**Phlpp1 – PH domain leucine-rich repeat-containing protein phosphatase 1, Mus musculus [Q8CHE4]**

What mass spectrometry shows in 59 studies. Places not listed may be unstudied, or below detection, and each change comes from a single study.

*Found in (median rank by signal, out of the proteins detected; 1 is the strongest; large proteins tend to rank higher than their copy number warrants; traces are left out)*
- MIN6 cells — #1300 of 8300 (1 study)
- B cells — #2100 of 7500 (1 study)
- spinal cord stem cell cultures — #1800 of 4900 (1 study)
- thalamus — #3600 of 8800 (1 study)
- nucleus pulposus — #2500 of 4300 (1 study)
- NIH-3T3 cells — #3000 of 5700 (1 study)
- striatum — #3500 of 7800 (3 studies, 3300 to 4600)
- retina — #3100 of 5900 (2 studies, 2500 to 3700)
- spinal cord — #3500 of 6900 (1 study)
- cortical GFP-negative cells — #2900 of 4700 (1 study)
- hippocampus — #3400 of 6600 (6 studies, 710 to 4800)
- brain — #3600 of 7300 (8 studies, middle half 3000 to 3800)
- cortical astrocytes — #3500 of 6500 (1 study)
- midbrain — #3200 of 5100 (1 study)
- round spermatids — #3300 of 5200 (1 study)
- corpus callosum — #3100 of 4500 (1 study)
- astrocytes — #4000 of 6800 (2 studies, 3700 to 4300)
- testis — #4700 of 8400 (3 studies, 2600 to 5200)
- cerebral cortex — #4200 of 6600 (3 studies, 4100 to 4200)
- cortical neurons — #4500 of 6700 (2 studies, 3300 to 5600)
- muscle stem cells — #4600 of 6900 (1 study)
- glomeruli — #5600 of 9700 (1 study)
- CD8+ T cells — #5100 of 7900 (1 study)
- liver — #4900 of 7200 (3 studies, 3600 to 6500)
- spinal cord macrophages — #5300 of 8400 (1 study)
- forebrain — #5100 of 7600 (1 study)
- hippocampal neurons — #5300 of 8000 (1 study)
- IMG microglial cells — #5500 of 8300 (1 study)
- brown adipose tissue — #5400 of 7900 (1 study)
- subcutaneous adipose tissue — #6100 of 8700 (1 study)
- lung — #6500 of 9700 (1 study)
- embryonic fibroblasts — #6200 of 9000 (1 study)
- kidney — #6900 of 11000 (1 study)

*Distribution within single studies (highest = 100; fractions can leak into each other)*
- brain 100, liver 51, kidney 43

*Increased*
- rapamycin vs no rapamycin, both with anti-IgM + anti-CD40 + IL-4 — primary B cells from mouse lymph nodes, activated in culture — 1.5-fold (n=3)
- activated vs naive — primary B cells from mouse lymph nodes — quantified only in Activated control (n=3)
- anti-CD40 (40 h) vs naive — B cells purified from lymph nodes of adult C57BL/6 mice — quantified only in CD40 (n=3)
- anti-CD40 + IL-4 (40 h) vs naive — B cells purified from lymph nodes of adult C57BL/6 mice — quantified only in CD40 + IL-4 (n=3)
- anti-IgM (40 h) vs naive — B cells purified from lymph nodes of adult C57BL/6 mice — quantified only in IgM (n=3)
- anti-IgM + anti-CD40 (40 h) vs naive — B cells purified from lymph nodes of adult C57BL/6 mice — quantified only in IgM + CD40 (n=3); this study has 2 more such comparisons
- Compound 27 Elovl1 inhibitor (5 days) vs vehicle — cytoplasmic fraction of bone marrow cells from INR leukemic mice co-cultured with bone marrow endothelial cells — 2.6-fold (n=3)
- PD184352 (2 uM) vs no inhibitor, both GP33-stimulated for 24 h — CD8 T cells sorted from lymph nodes of P14 TCR-transgenic mice after in vitro peptide stimulation — 1.6-fold (n=3)
- CD3/CD28 stimulation for 48 h vs not stimulated, Foxk1 knockout — CD8+ T cells from wild-type mice — 4-fold (n=4)
- Elp3 knockout vs control, both DMSO — mouse EPP2 pancreatic cancer cells with doxycycline-induced Cas9 — 2-fold (n=5)
- CpG vs mock — MutuDC dendritic cell line from mouse — 5.4-fold (n=3)
- round spermatids vs late diplotene spermatocytes — sorted male germ cells from mouse testis — quantified only in Round spermatids (n=3)

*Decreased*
- TLR9 ligand added vs none, in wild-type B cells stimulated with anti-IgM and anti-CD40 — splenic CD23+ B cells from mice, purified and stimulated in vitro — 2.6-fold (n=4)
- TLR9 ligand added vs none, in Rock1 knockout B cells stimulated with anti-IgM and anti-CD40 — splenic CD23+ B cells from mice, purified and stimulated in vitro — 3.1-fold (n=4)
- LPS (24 h) vs untreated, in wild type cells — immortalized adult-derived mouse microglial (IMG) cells — 1.7-fold (n=3)
- LPS (24 h) vs untreated, in Kdm5b knockout cells — immortalized adult-derived mouse microglial (IMG) cells — 1.7-fold (n=3)
- IL-4 vs untreated — cultured primary mouse mast cells — 1.8-fold (n=4)
- IL-4 and IL-33 vs untreated — cultured primary mouse mast cells — 2.2-fold (n=4)
- early pachytene vs zygotene spermatocytes — sorted male germ cells from mouse testis — 4.4-fold (n=3)

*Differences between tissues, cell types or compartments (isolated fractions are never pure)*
- dorsal spinal cord vs dorsal root ganglia — Mus musculus — quantified only in Spinal cord (n=6)
- kidney vs brain — Mus musculus — 3.5-fold lower (n=2)
- kidney vs brain — Mus musculus — 2.4-fold lower (n=2)
- liver vs brain — Mus musculus — 2-fold lower (n=2)